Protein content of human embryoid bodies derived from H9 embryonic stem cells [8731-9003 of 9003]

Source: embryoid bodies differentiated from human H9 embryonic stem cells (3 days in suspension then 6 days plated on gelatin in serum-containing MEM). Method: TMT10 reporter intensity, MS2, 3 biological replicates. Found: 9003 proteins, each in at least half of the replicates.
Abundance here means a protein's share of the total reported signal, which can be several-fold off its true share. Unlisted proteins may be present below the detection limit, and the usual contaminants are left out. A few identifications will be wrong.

  CCHCR1 [Q8TD31] [1.7 ppm]
  BOC [Q9BWV1] [1.7 ppm]
  PIGX [Q8TBF5] [1.7 ppm]
  JMJD8 [Q96S16] [1.7 ppm]
  SWI5 [Q1ZZU3] [1.7 ppm]
  PRKCG [P05129] [1.7 ppm]
  MED13L [Q71F56] [1.7 ppm]
  PER1 [O15534] [1.7 ppm]
  TBC1D31 [Q96DN5] [1.7 ppm]
  RTL10 [Q7L3V2] [1.7 ppm]
  DCN [P07585] [1.7 ppm]
  ZFHX2 [Q9C0A1] [1.7 ppm]
  GFRA2 [O00451] [1.7 ppm]
  FAM219A [Q8IW50] [1.7 ppm]
  FCGRT [P55899] [1.6 ppm]
  USP43 [Q70EL4] [1.6 ppm]
  ZNF852 [Q6ZMS4] [1.6 ppm]
  ALKBH6 [Q3KRA9] [1.6 ppm]
  ARHGAP4 [P98171] [1.6 ppm]
  CDKN2A [P42771] [1.6 ppm]
  SLC35C2 [Q9NQQ7] [1.6 ppm]
  FEM1C [Q96JP0] [1.6 ppm]
  NCAM2 [O15394] [1.6 ppm]
  SUSD2 [Q9UGT4] [1.6 ppm]
  SPARCL1 [Q14515] [1.6 ppm]
  SLC39A1 [Q9NY26] [1.6 ppm]
  KLHDC3 [Q9BQ90] [1.6 ppm]
  KLHL26 [Q53HC5] [1.6 ppm]
  ENKD1 [Q9H0I2] [1.6 ppm]
  LDHD [Q86WU2] [1.6 ppm]
  MCRIP2 [Q9BUT9] [1.6 ppm]
  PIM2 [Q9P1W9] [1.6 ppm]
  LATS2 [Q9NRM7] [1.6 ppm]
  UGT8 [Q16880] [1.6 ppm]
  PARP10 [Q53GL7] [1.6 ppm]
  TSPAN9 [O75954] [1.6 ppm]
  CC2D2A [Q9P2K1] [1.6 ppm]
  HAL [P42357] [1.6 ppm]
  FOSB [P53539] [1.6 ppm]
  ZNF692 [Q9BU19] [1.6 ppm]
  CPZ [Q66K79] [1.6 ppm]
  FOXD3 [Q9UJU5] [1.6 ppm]
  PDE10A [Q9Y233] [1.6 ppm]
  CDKN1B [P46527] [1.5 ppm]
  SLC45A4 [Q5BKX6] [1.5 ppm]
  SLC39A11 [Q8N1S5] [1.5 ppm]
  DOCK9 [A0A088AWN3] [1.5 ppm]
  SEC14L2 [O76054] [1.5 ppm]
  SLC38A5 [Q8WUX1] [1.5 ppm]
  CDC25B [P30305] [1.5 ppm]
  ABCC3 [O15438] [1.5 ppm]
  PPP2R5B [Q15173] [1.5 ppm]
  TP53 [P04637] [1.5 ppm]
  EDARADD [Q8WWZ3] [1.5 ppm]
  LRRC32 [Q14392] [1.5 ppm]
  MMP9 [P14780] [1.5 ppm]
  AKR1C3/AKR1C4 [P42330] [1.5 ppm]
  GNB5 [O14775] [1.4 ppm]
  TRMT12 [Q53H54] [1.4 ppm]
  NANOG/NANOGP1/NANOGP8 [Q9H9S0] [1.4 ppm]
  FAM110A [Q9BQ89] [1.4 ppm]
  PLCXD1 [Q9NUJ7] [1.4 ppm]
  GATA2 [P23769] [1.4 ppm]
  ZNF407 [Q9C0G0] [1.4 ppm]
  STK17B [O94768] [1.4 ppm]
  PHYKPL [Q8IUZ5] [1.4 ppm]
  UBOX5 [O94941] [1.4 ppm]
  RCAN3 [Q9UKA8] [1.4 ppm]
  TRADD [Q15628] [1.4 ppm]
  WWC1 [Q8IX03] [1.4 ppm]
  IDS [P22304] [1.4 ppm]
  SLCO2A1 [Q92959] [1.4 ppm]
  SLC35A2 [P78381] [1.4 ppm]
  KCTD18 [Q6PI47] [1.4 ppm]
  SPHK2 [A0A075B7A1] [1.4 ppm]
  SLC7A6 [Q92536] [1.4 ppm]
  CRIPTO/CRIPTO3 [P13385] [1.4 ppm]
  STEAP2 [Q8NFT2] [1.4 ppm]
  GABRA3 [P34903] [1.4 ppm]
  DLC1 [Q96QB1] [1.4 ppm]
  CDH5 [P33151] [1.4 ppm]
  FAM221A [A4D161] [1.3 ppm]
  CEBPD [P49716] [1.3 ppm]
  SKIL [P12757] [1.3 ppm]
  ZNF737 [O75373] [1.3 ppm]
  RFWD3 [Q6PCD5] [1.3 ppm]
  NKAPD1 [Q6ZUT1] [1.3 ppm]
  FOSL1 [P15407] [1.3 ppm]
  JADE2 [Q9NQC1] [1.3 ppm]
  ABTB2 [Q8N961] [1.3 ppm]
  ATP6V1G2 [O95670] [1.3 ppm]
  RMDN2 [Q96LZ7] [1.3 ppm]
  ETV3 [P41162] [1.3 ppm]
  SRPX [P78539] [1.3 ppm]
  ATP7B [P35670] [1.3 ppm]
  RNF187 [Q5TA31] [1.3 ppm]
  NFE2L1 [Q14494] [1.3 ppm]
  LTO1 [Q8WV07] [1.3 ppm]
  ARHGAP27 [Q6ZUM4] [1.3 ppm]
  SAYSD1 [Q9NPB0] [1.3 ppm]
  NAT9 [Q9BTE0] [1.3 ppm]
  NBEAL1 [Q6ZS30] [1.3 ppm]
  FEM1A [Q9BSK4] [1.3 ppm]
  ABHD17C [Q6PCB6] [1.3 ppm]
  CDKN1C [P49918] [1.3 ppm]
  TMEM9B [Q9NQ34] [1.3 ppm]
  NFIL3 [Q16649] [1.3 ppm]
  TSHZ3 [Q63HK5] [1.3 ppm]
  RFFL [Q8WZ73] [1.3 ppm]
  STK36 [Q9NRP7] [1.3 ppm]
  UBE2E2 [Q96LR5] [1.2 ppm]
  UNC93B1 [Q9H1C4] [1.2 ppm]
  MYBL2 [P10244] [1.2 ppm]
  TRPM7 [Q96QT4] [1.2 ppm]
  SSC5D [A1L4H1] [1.2 ppm]
  SNCAIP [Q9Y6H5] [1.2 ppm]
  TSPYL2 [Q9H2G4] [1.2 ppm]
  CLN6 [Q9NWW5] [1.2 ppm]
  TOB2 [Q14106] [1.2 ppm]
  SLC6A8 [P48029] [1.2 ppm]
  INAVA [Q3KP66] [1.2 ppm]
  NRG1 [Q02297] [1.1 ppm]
  TUB [P50607] [1.1 ppm]
  RIN3 [Q8TB24] [1.1 ppm]
  WIPF3 [A6NGB9] [1.1 ppm]
  TYMP [P19971] [1.1 ppm]
  GBP2 [P32456] [1.1 ppm]
  FGD5 [Q6ZNL6] [1.1 ppm]
  CARD10 [Q9BWT7] [1.1 ppm]
  ITPRIPL2 [Q3MIP1] [1.1 ppm]
  APBB1IP [Q7Z5R6] [1.1 ppm]
  EP400P1 [Q6ZTU2] [1.1 ppm]
  HDDC3 [Q8N4P3] [1.1 ppm]
  TMEM132B [Q14DG7] [1.1 ppm]
  KLF13 [Q9Y2Y9] [1 ppm]
  CCDC32 [Q9BV29] [1 ppm]
  DMRTA1 [Q5VZB9] [1 ppm]
  ULBP3 [Q9BZM4] [1 ppm]
  TMEM164 [Q5U3C3] [1 ppm]
  CTC1 [Q2NKJ3] [1 ppm]
  ZNF324 [O75467] [1 ppm]
  FZD8 [Q9H461] [1 ppm]
  STEAP1 [Q9UHE8] [1 ppm]
  GDPGP1 [Q6ZNW5] [1 ppm]
  SPIN3 [Q5JUX0] [1 ppm]
  SOX15 [O60248] [1 ppm]
  DAPK2 [Q9UIK4] [0.98 ppm]
  PNPLA2 [Q96AD5] [0.98 ppm]
  PHLDB3 [Q6NSJ2] [0.95 ppm]
  SH2B2 [O14492] [0.95 ppm]
  SCNN1A [P37088] [0.94 ppm]
  ZNF302 [Q9NR11] [0.93 ppm]
  FAM98C [Q17RN3] [0.93 ppm]
  DEPDC1 [Q5TB30] [0.93 ppm]
  ZNF286B [J3KS91] [0.93 ppm]
  ZNF496 [Q96IT1] [0.92 ppm]
  MAP3K1 [Q13233] [0.91 ppm]
  SCG3 [Q8WXD2] [0.91 ppm]
  ITPR1 [Q14643] [0.9 ppm]
  JMJD7 [P0C870] [0.89 ppm]
  CA13 [Q8N1Q1] [0.88 ppm]
  TMEM200A [Q86VY9] [0.87 ppm]
  LTBP4 [Q8N2S1] [0.87 ppm]
  GALNT14 [Q96FL9] [0.86 ppm]
  CCDC9B [Q6ZUT6] [0.85 ppm]
  GDF3 [Q9NR23] [0.85 ppm]
  ZNF837 [Q96EG3] [0.85 ppm]
  ADCK1 [Q86TW2] [0.84 ppm]
  SYN2 [Q92777] [0.83 ppm]
  BBC3 [Q9BXH1] [0.83 ppm]
  TINAGL1 [Q9GZM7] [0.83 ppm]
  DGCR6/DGCR6L [Q14129] [0.83 ppm]
  PHLPP2 [Q6ZVD8] [0.83 ppm]
  PAAT [Q9H8K7] [0.83 ppm]
  ARHGAP31 [Q2M1Z3] [0.82 ppm]
  TNFRSF10A [O00220] [0.82 ppm]
  PELI1 [Q96FA3] [0.82 ppm]
  ELOVL6 [Q9H5J4] [0.82 ppm]
  BTBD8 [Q5XKL5] [0.81 ppm]
  RNASEH1 [O60930] [0.81 ppm]
  FAM20C/FAM20A [Q8IXL6] [0.81 ppm]
  LRRC8E [Q6NSJ5] [0.81 ppm]
  FBXO21 [O94952] [0.8 ppm]
  SLC19A2 [O60779] [0.8 ppm]
  MMP1 [P03956] [0.8 ppm]
  CREB3L1 [Q96BA8] [0.79 ppm]
  KDM7A [Q6ZMT4] [0.79 ppm]
  WNK4 [Q96J92] [0.77 ppm]
  PKNOX1 [P55347] [0.77 ppm]
  LRP5 [O75197] [0.77 ppm]
  CHST4 [Q8NCG5] [0.76 ppm]
  PPP1R13B [Q96KQ4] [0.76 ppm]
  TRIM14 [Q14142] [0.75 ppm]
  REPS2 [Q8NFH8] [0.75 ppm]
  TESC [Q96BS2] [0.75 ppm]
  PDSS1 [Q5T2R2] [0.75 ppm]
  EEIG1 [Q5T9C2] [0.73 ppm]
  FOSL2 [P15408] [0.72 ppm]
  STRADB [Q9C0K7] [0.72 ppm]
  PACC1 [Q9H813] [0.71 ppm]
  CRISPLD1 [Q9H336] [0.7 ppm]
  PLEKHB2 [Q96CS7] [0.69 ppm]
  TET3 [O43151] [0.69 ppm]
  MED9 [Q9NWA0] [0.69 ppm]
  TAPBP [O15533] [0.68 ppm]
  PMAIP1 [Q13794] [0.68 ppm]
  ERN1 [O75460] [0.67 ppm]
  FGFR4 [P22455] [0.67 ppm]
  ATP13A2 [Q9NQ11] [0.67 ppm]
  DEF8 [Q6ZN54] [0.67 ppm]
  STK17A [Q9UEE5] [0.66 ppm]
  ABCB8 [Q9NUT2] [0.66 ppm]
  IGDCC3 [Q8IVU1] [0.66 ppm]
  P2RX4 [Q99571] [0.65 ppm]
  PPP1R15B [Q5SWA1] [0.65 ppm]
  FSD1L [Q9BXM9] [0.64 ppm]
  ICAM3 [P32942] [0.63 ppm]
  ZER1 [Q7Z7L7] [0.62 ppm]
  PCSK9 [Q8NBP7] [0.62 ppm]
  PDE3B [Q13370] [0.61 ppm]
  GPANK1 [O95872] [0.61 ppm]
  C2CD2L [O14523] [0.6 ppm]
  GRK3 [P35626] [0.6 ppm]
  AR [P10275] [0.6 ppm]
  FURIN [P09958] [0.59 ppm]
  CLIC3 [O95833] [0.57 ppm]
  PARPBP [Q9NWS1] [0.57 ppm]
  RUNX1 [Q01196] [0.56 ppm]
  SAMD9 [Q5K651] [0.56 ppm]
  BEX4 [Q9NWD9] [0.55 ppm]
  ZBTB7B [O15156] [0.55 ppm]
  CRISPLD2 [Q9H0B8] [0.55 ppm]
  DUSP14 [O95147] [0.54 ppm]
  RIMS2 [D6RA03] [0.53 ppm]
  ARHGEF28 [Q8N1W1] [0.52 ppm]
  LIN52 [Q52LA3] [0.51 ppm]
  BTBD9 [Q96Q07] [0.51 ppm]
  PARP9 [Q8IXQ6] [0.5 ppm]
  PABPC4L [P0CB38] [0.5 ppm]
  OTUB2 [Q96DC9] [0.5 ppm]
  EIF5A2 [Q9GZV4] [0.5 ppm]
  ARHGAP8 [P85298] [0.48 ppm]
  PSEN2 [P49810] [0.48 ppm]
  SEZ6L2 [Q6UXD5] [0.48 ppm]
  TAF13 [Q15543] [0.46 ppm]
  CSF1 [P09603] [0.46 ppm]
  KIF26B [Q2KJY2] [0.44 ppm]
  CNKSR1 [Q969H4] [0.44 ppm]
  CACNB1 [Q02641] [0.44 ppm]
  UQCC4 [Q4G0I0] [0.43 ppm]
  AGPAT2 [O15120] [0.42 ppm]
  ALPK3 [Q96L96] [0.41 ppm]
  BCL11A [Q9H165] [0.4 ppm]
  ANXA9 [O76027] [0.37 ppm]
  OXSM [Q9NWU1] [0.36 ppm]
  ZNRF2 [Q8NHG8] [0.35 ppm]
  PTPN18 [Q99952] [0.35 ppm]
  ENTPD7 [Q9NQZ7] [0.34 ppm]
  PRRX1 [P54821] [0.33 ppm]
  KRBA1 [A5PL33] [0.3 ppm]
  MAFF [Q9ULX9] [0.27 ppm]
  TOP1MT [Q969P6] [0.26 ppm]
  MBLAC1 [A4D2B0] [0.25 ppm]
  MTBP [Q96DY7] [0.22 ppm]
  DENND2C [Q68D51] [0.22 ppm]
  SOD3 [P08294] [0.21 ppm]
  SAMD9L [Q8IVG5] [0.2 ppm]
  ALDH8A1 [Q9H2A2] [0.2 ppm]
  PDPN [Q86YL7] [0.18 ppm]
  GTF2A2 [P52657] [0.18 ppm]
  SNRK [Q9NRH2] [0.13 ppm]
  TIMM17A [Q99595] [0.12 ppm]
  PELI2 [Q9HAT8] [0.11 ppm, found in 2 of 3]